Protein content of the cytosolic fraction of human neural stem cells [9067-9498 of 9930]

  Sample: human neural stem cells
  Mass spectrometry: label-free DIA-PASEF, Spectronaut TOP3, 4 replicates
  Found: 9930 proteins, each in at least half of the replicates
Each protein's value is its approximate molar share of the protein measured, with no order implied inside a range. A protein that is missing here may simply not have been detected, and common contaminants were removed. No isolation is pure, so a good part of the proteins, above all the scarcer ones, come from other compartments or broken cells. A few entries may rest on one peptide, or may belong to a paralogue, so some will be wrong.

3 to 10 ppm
ABCA7: annotated in: cell membrane and Golgi; ABCG2: annotated in: cell membrane and apical cell membrane; ABHD3: annotated in: membrane; ACVR1C: annotated in: membrane; ACVR2A: annotated in: cell membrane; ACYP2; ADAMTS12: annotated in: secreted and extracellular space; ADCY5: annotated in: cell membrane and cell projection; ADCYAP1R1: annotated in: cell membrane; AGPAT2: annotated in: endoplasmic reticulum; AKAP5: annotated in: postsynaptic recycling endosome membrane and cell projection; AMMECR1: annotated in: nucleus; ANKRD13B: annotated in: cell membrane and late endosome; ANKRD44; ARFGEF3: annotated in: cytoplasm and cytoplasmic vesicle; ARHGAP24: annotated in: cytoplasm and cytoskeleton; ARHGEF25: annotated in: cell membrane and cytoplasm; ART5: annotated in: secreted; ASTE1; ASTN2: annotated in: membrane and perikaryon; ATAD2B: annotated in: nucleus; ATG14: annotated in: cytoplasm and endoplasmic reticulum.
ATG4D: annotated in: cytoplasm and mitochondrion; ATRNL1: annotated in: membrane; ATXN7L3: annotated in: nucleus; B4GALT6: annotated in: Golgi; BAZ2B: annotated in: nucleus; BCHE: annotated in: secreted; BCLAF3: annotated in: mitochondrion; BEND5; BORA; BTBD8: annotated in: cell projection and axon; C12orf60; C19orf44; C5orf24; CA11: annotated in: secreted; CALB1; CARD8: annotated in: cytoplasm and nucleus; CAV1: annotated in: Golgi and cell membrane; CCDC120: annotated in: cytoplasm and cytoskeleton; CCDC15: annotated in: cytoplasm and cytoskeleton; CCNI: annotated in: nucleus; CCSAP: annotated in: cytoplasm and cytoskeleton; CCSER2: annotated in: cytoplasm and cytoskeleton.
CDC26: annotated in: nucleus; CDC42EP3: annotated in: endomembrane system and cytoplasm; CDH10: annotated in: cell membrane; CDK2AP1: annotated in: nucleus and chromosome; CDS1: annotated in: endoplasmic reticulum; CELF5: annotated in: nucleus and cytoplasm; CENPL: annotated in: nucleus and chromosome; CEP57L1: annotated in: cytoplasm and cytoskeleton; CES1: annotated in: endoplasmic reticulum and cytoplasm; CFAP47: annotated in: cytoplasm and cytoskeleton; CHD2: annotated in: nucleus; CHFR: annotated in: nucleus and pml body; CLDN10: annotated in: cell junction and tight junction; CMTM8: annotated in: membrane and cytoplasm; CNTN1: annotated in: cell membrane; CNTROB: annotated in: cytoplasm and cytoskeleton; COX17: annotated in: mitochondrion and cytoplasm; CSPP1: annotated in: cytoplasm and cytoskeleton; CYLD: annotated in: cytoplasm and perinuclear region; DAAM2; DCLRE1A: annotated in: nucleus; DGKH: annotated in: cytoplasm and cell membrane.
DGKQ: annotated in: cytoplasm and cytosol; DKK3: annotated in: secreted; DNAJB9: annotated in: endoplasmic reticulum; DOCK9: annotated in: endomembrane system; DUS4L; DYSF: annotated in: cell membrane and sarcolemma; E4F1: annotated in: nucleus and nucleoplasm; EAF1: annotated in: nucleus and cajal body; EDIL3: annotated in: secreted; EDNRB: annotated in: cell membrane; EIF2AK1; EIF4EBP2: annotated in: cytoplasm and nucleus; ENTPD7: annotated in: cytoplasmic vesicle membrane; ENTREP3: annotated in: membrane; EXD3; FABP3: annotated in: cytoplasm; FAM13A; FAM167A; FAM193B: annotated in: cytoplasm and nucleus; FAM222B; FAN1: annotated in: nucleus; FASTK: annotated in: mitochondrion.
FBRSL1; FBXL4: annotated in: cytoplasm and nucleus; FBXL6; FBXW2; FBXW4; FCHO1: annotated in: membrane and clathrin-coated pit; FHDC1: annotated in: cell projection and cilium; FKTN: annotated in: Golgi and cytoplasm; FOLH1: annotated in: cell membrane and cytoplasm; FRMD6: annotated in: cytoplasm and cell membrane; FRRS1: annotated in: membrane; FSIP2; FST: annotated in: secreted and nucleus; FUOM; FUT9: annotated in: Golgi; GABPB2: annotated in: nucleus; GALNT13: annotated in: Golgi; GDAP1L1; GDPD2: annotated in: cell membrane and cytoplasm; GLCE: annotated in: Golgi; GLI2: annotated in: nucleus and cytoplasm; GNPTAB: annotated in: Golgi.
GPANK1; GPATCH3: annotated in: nucleus and cytoplasm; GPR161: annotated in: cell projection and cilium membrane; GPSM2: annotated in: cytoplasm and cell cortex; GRIN2C: annotated in: cell membrane and postsynaptic cell membrane; GRTP1; GTF2IRD1: annotated in: nucleus; GUCY1A2: annotated in: cytoplasm; GYPC: annotated in: cell membrane; HACD4: annotated in: endoplasmic reticulum; HAPLN3: annotated in: secreted and extracellular space; HBP1: annotated in: nucleus; HERPUD1: annotated in: endoplasmic reticulum; HIPK1: annotated in: nucleus and cytoplasm; HROB: annotated in: nucleus and chromosome; HSD17B2: annotated in: endoplasmic reticulum; HYAL2: annotated in: cell membrane; ICA1: annotated in: cytoplasm and cytosol; ICAM1: annotated in: membrane; IFFO1: annotated in: nucleus and nucleoplasm; IL27RA: annotated in: membrane; IL6ST: annotated in: cell membrane and secreted.
ING4: annotated in: nucleus; INVS: annotated in: cytoplasm and cytoskeleton; IPMK: annotated in: nucleus; IRF7: annotated in: nucleus and cytoplasm; ISLR2: annotated in: cell membrane; ITGA4: annotated in: membrane; ITGA9: annotated in: membrane; ITPR3: annotated in: endoplasmic reticulum and cytoplasmic vesicle; JADE3; JAK2: annotated in: endomembrane system and cytoplasm; JMJD4: annotated in: cytoplasm; KANK4: annotated in: cytoplasm; KCNN3: annotated in: cell membrane and cytoplasm; KCTD18; KCTD7: annotated in: cell membrane and cytoplasm; KDELR2: annotated in: endoplasmic reticulum and Golgi; KDM4C: annotated in: nucleus; KIAA1549L: annotated in: membrane; KIF24: annotated in: cytoplasm and cytoskeleton; KIZ: annotated in: cytoplasm and cytoskeleton; KMT2E: annotated in: chromosome and cytoplasm; LEMD3: annotated in: nucleus.
LINGO1: annotated in: cell membrane; LNX2; LONRF2; LPAR1: annotated in: cell surface and cell membrane; LRFN4: annotated in: membrane; LRP5: annotated in: membrane and endoplasmic reticulum; LZTS3: annotated in: synapse and postsynaptic density; MAGEF1; MAN1A1: annotated in: Golgi; MAP3K3; MARK4: annotated in: cytoplasm and cytoskeleton; MATN3: annotated in: secreted; MBTPS1: annotated in: endoplasmic reticulum and Golgi; MCC: annotated in: cell membrane and cell projection; MCOLN1: annotated in: late endosome membrane and lysosome; MECOM: annotated in: nucleus and cytoplasm; MEIS2: annotated in: nucleus and cytoplasm; MICALL2: annotated in: cell membrane and cell junction; MINDY1; MKNK2: annotated in: nucleus and pml body; MLX: annotated in: cytoplasm and nucleus; MMP16: annotated in: cell membrane and secreted.
MMP2: annotated in: secreted and extracellular space; MOAP1: annotated in: cytoplasm and cytosol; MORC4: annotated in: nucleus; MRFAP1L2; MSANTD3; MTCL1: annotated in: lateral cell membrane and apical cell membrane; MTMR7: annotated in: cytoplasm and endomembrane system; MTRFR: annotated in: mitochondrion; MTTP: annotated in: endoplasmic reticulum and Golgi; MXRA5: annotated in: secreted; NCKAP5L: annotated in: cytoplasm and cytoskeleton; NCOA4: annotated in: cytoplasmic vesicle and autophagosome; NDFIP2: annotated in: endosome membrane and Golgi; NDUFS6: annotated in: mitochondrion; NDUFV3: annotated in: mitochondrion; NGEF: annotated in: cytoplasm and membrane; NIBAN1: annotated in: cytoplasm and membrane; NLGN4Y: annotated in: cell membrane and postsynaptic density membrane; NPHS2: annotated in: cell membrane and endoplasmic reticulum; NRP1: annotated in: secreted and mitochondrion; NSG1: annotated in: membrane and Golgi; NTN1: annotated in: secreted and cytoplasm.
NTN4: annotated in: secreted and extracellular space; NTRK3: annotated in: membrane; OLFM1: annotated in: secreted and synapse; OPRD1: annotated in: cell membrane; ORC1: annotated in: nucleus; OSBPL7: annotated in: cytoplasm and cytosol; PAK5: annotated in: mitochondrion and cytoplasm; PALB2: annotated in: nucleus; PCDH17: annotated in: cell membrane; PCDH9: annotated in: cell membrane; PCNX1: annotated in: membrane; PCNX3: annotated in: membrane; PDE3A: annotated in: membrane and cytoplasm; PDE4B: annotated in: cytoplasm and cell membrane; PGBD2; PGBD5: annotated in: nucleus; PHC3: annotated in: nucleus; PHF1: annotated in: nucleus and cytoplasm; PHF19: annotated in: nucleus; PHF20: annotated in: nucleus; PIGA: annotated in: endoplasmic reticulum; PIGL: annotated in: endoplasmic reticulum.
PIK3R3; PIPSL: annotated in: cytoplasm; PLCXD1: annotated in: cytoplasm; PLEKHM1: annotated in: autolysosome membrane and endosome membrane; POLR2I: annotated in: nucleus and nucleolus; POSTN: annotated in: Golgi and secreted; PPFIA3: annotated in: cytoplasm and cytoplasmic vesicle; PPIC: annotated in: cytoplasm; PPP1R3A: annotated in: membrane; PPP1R3E; PRDM11: annotated in: nucleus and cytoplasm; PRH1: annotated in: secreted; PRIMPOL: annotated in: nucleus and mitochondrion; PRKAR1B: annotated in: cell membrane; PROCR: annotated in: membrane; PRSS56; PTP4A3: annotated in: cell membrane and early endosome; PTPN6: annotated in: cytoplasm and nucleus; PWWP2A: annotated in: nucleus; QSOX1: annotated in: Golgi and secreted; RAB11FIP3: annotated in: endosome membrane and recycling endosome membrane; RAB11FIP5: annotated in: cytoplasm and recycling endosome membrane.
RAB9B: annotated in: cell membrane and cytoplasmic vesicle; RASGEF1A; RBAK: annotated in: nucleus; RBL2: annotated in: nucleus; RBM18; RELT: annotated in: cell membrane and cytoplasm; REV1: annotated in: nucleus; RFTN1: annotated in: cell membrane and cytoplasm; RGS20: annotated in: membrane and nucleus; RIMS3: annotated in: synapse; RIN2: annotated in: cytoplasm; RIT1: annotated in: cell membrane; RLIM: annotated in: nucleus; RNF7: annotated in: cytoplasm and nucleus; RNFT1: annotated in: endoplasmic reticulum; RTL6; RTN4RL1: annotated in: cell membrane and membrane raft; RUBCN: annotated in: late endosome and lysosome; RWDD2A; RYK: annotated in: membrane and nucleus; S100A14: annotated in: cytoplasm; S1PR1: annotated in: cell membrane and endosome.
SAMD4A: annotated in: cytoplasm and cell projection; SARAF: annotated in: endoplasmic reticulum; SASH1: annotated in: cytoplasm; SAYSD1: annotated in: endoplasmic reticulum and cytoplasmic vesicle membrane; SCML1: annotated in: nucleus; SCUBE2: annotated in: secreted and cell surface; SFN: annotated in: cytoplasm and nucleus; SFXN3: annotated in: mitochondrion; SGCB: annotated in: cell membrane and sarcolemma; SGCE: annotated in: cell membrane and sarcolemma; SHQ1: annotated in: cytoplasm and cytosol; SIDT2: annotated in: lysosome and cell membrane; SLC1A1: annotated in: cell membrane and apical cell membrane; SLC25A23: annotated in: mitochondrion; SLC25A26: annotated in: mitochondrion; SLC25A28: annotated in: mitochondrion; SLC25A35: annotated in: mitochondrion; SLC29A3: annotated in: lysosome and late endosome membrane; SLC2A4: annotated in: cell membrane and endomembrane system; SLC35D2: annotated in: Golgi; SLC36A4: annotated in: lysosome; SLC8A1: annotated in: cell membrane.
SLC9A8: annotated in: Golgi and endosome; SLF1: annotated in: nucleus and cytoplasm; SLF2: annotated in: nucleus and pml body; SMOX: annotated in: cytoplasm and nucleus; SMPD2: annotated in: cell membrane; SNAPC2: annotated in: nucleus; SNCG: annotated in: cytoplasm and perinuclear region; SOCS6; SOX4: annotated in: nucleus; SPATA2: annotated in: cytoplasm and nucleus; SPATA7: annotated in: cytoplasm and cytoskeleton; SPIDR: annotated in: nucleus; SPIN3; SPOCK1: annotated in: secreted and extracellular space; SPRING1: annotated in: Golgi; SPRY1: annotated in: cytoplasm and membrane; SPSB4: annotated in: cytoplasm and cytosol; SSH3: annotated in: cytoplasm and cytoskeleton; ST7: annotated in: membrane; STARD5; STMN2: annotated in: cytoplasm and perinuclear region; STOML1: annotated in: membrane and late endosome membrane.
SUV39H2: annotated in: nucleus and chromosome; SYN3: annotated in: cytoplasmic vesicle and secretory vesicle; TANK: annotated in: cytoplasm; TARBP1; TASOR2; TATDN2: annotated in: nucleus; TBC1D12: annotated in: endosome; TBC1D14: annotated in: Golgi; TCAIM: annotated in: mitochondrion; TESC: annotated in: nucleus and cytoplasm; TGDS; TGFBR3: annotated in: cell membrane and secreted; THAP10; THEMIS2: annotated in: nucleus and cytoplasm; THSD4: annotated in: secreted and extracellular space; TMEM141: annotated in: membrane; TMEM143: annotated in: membrane; TMEM161B: annotated in: cell membrane; TMEM175: annotated in: endosome membrane and lysosome; TMEM183A: annotated in: membrane; TMEM185B: annotated in: membrane; TMEM200A: annotated in: membrane.
TMEM260: annotated in: endoplasmic reticulum and membrane; TMTC4: annotated in: membrane and endoplasmic reticulum; TNS1: annotated in: cell surface and cell junction; TRAF5: annotated in: cytoplasm and cytosol; TRAM1L1: annotated in: endoplasmic reticulum; TRIM39: annotated in: cytoplasm and cytosol; TRIM45: annotated in: cytoplasm and nucleus; TRIM62: annotated in: cytoplasm; TRMT44: annotated in: cytoplasm; TSPO: annotated in: mitochondrion; TSPYL5; TTLL5: annotated in: cell projection and cilium; TUBD1: annotated in: nucleus and cytoplasm; TULP4: annotated in: cytoplasm; UBXN8: annotated in: endoplasmic reticulum; UGT8: annotated in: membrane and endoplasmic reticulum; UNKL: annotated in: cytoplasm and nucleus; USF2: annotated in: nucleus; USP44: annotated in: nucleus and cytoplasm; UTY: annotated in: nucleus; UVSSA: annotated in: chromosome; VASH1: annotated in: cytoplasm and secreted.
WWTR1: annotated in: nucleus and cytoplasm; XKR5: annotated in: cell membrane; ZBED4: annotated in: nucleus and cytoplasm; ZBTB34: annotated in: nucleus; ZBTB4: annotated in: nucleus and chromosome; ZDBF2; ZDHHC12: annotated in: Golgi and endoplasmic reticulum; ZFHX4: annotated in: nucleus; ZFP30: annotated in: nucleus; ZFPM1: annotated in: nucleus; ZG16B: annotated in: secreted and cytoplasm; ZHX3: annotated in: nucleus; ZMAT5: annotated in: nucleus; ZMYM5: annotated in: nucleus; ZMYND11: annotated in: nucleus and chromosome; ZNF100: annotated in: nucleus; ZNF124: annotated in: nucleus; ZNF180: annotated in: nucleus; ZNF239: annotated in: nucleus; ZNF280D: annotated in: nucleus; ZNF302: annotated in: nucleus; ZNF320: annotated in: nucleus.
ZNF354A: annotated in: nucleus; ZNF362: annotated in: nucleus; ZNF384: annotated in: nucleus; ZNF395: annotated in: cytoplasm and nucleus; ZNF43: annotated in: nucleus; ZNF430: annotated in: nucleus; ZNF45: annotated in: nucleus; ZNF467: annotated in: nucleus; ZNF500: annotated in: nucleus; ZNF518B: annotated in: nucleus; ZNF551: annotated in: nucleus; ZNF580: annotated in: nucleus; ZNF594: annotated in: nucleus; ZNF611: annotated in: nucleus; ZNF614: annotated in: nucleus; ZNF616: annotated in: nucleus; ZNF620: annotated in: nucleus; ZNF623: annotated in: nucleus; ZNF653: annotated in: nucleus; ZNF655: annotated in: nucleus; ZNF691: annotated in: nucleus; ZNF707: annotated in: nucleus.
ZNF737: annotated in: nucleus; ZNF76: annotated in: nucleus; ZNF772: annotated in: nucleus; ZNF773: annotated in: nucleus; ZNF792: annotated in: nucleus; ZNF823: annotated in: nucleus; ZNF829: annotated in: nucleus; ZNF852: annotated in: nucleus; ZNF92: annotated in: nucleus; ZSCAN12: annotated in: nucleus; ZSCAN16: annotated in: nucleus; ZSCAN5A: annotated in: nucleus; ZSWIM9.

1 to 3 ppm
ALKBH3: annotated in: nucleus and cytoplasm; AMH: annotated in: secreted; CCDC136: annotated in: cytoplasmic vesicle and secretory vesicle; DZIP1L: annotated in: cytoplasm and cytoskeleton; IKZF4: annotated in: nucleus; LARGE1: annotated in: Golgi; MCM9: annotated in: nucleus and chromosome; NEIL3: annotated in: nucleus and chromosome; PLCB1: annotated in: nucleus and cytoplasm; RBM38: annotated in: cytoplasm and cytosol; RBM47: annotated in: nucleus and cytoplasm.
SLC44A5: annotated in: cell membrane; SMIM19: annotated in: membrane; SP4: annotated in: nucleus; TFE3: annotated in: cytoplasm and cytosol; VRTN: annotated in: nucleus; WNT2B: annotated in: secreted and extracellular space; ZFX: annotated in: nucleus; ZNF322: annotated in: cytoplasm and nucleus; ZNF329: annotated in: nucleus; ZNF497: annotated in: nucleus; ZNF624: annotated in: nucleus.
ZNF74: annotated in: nucleus.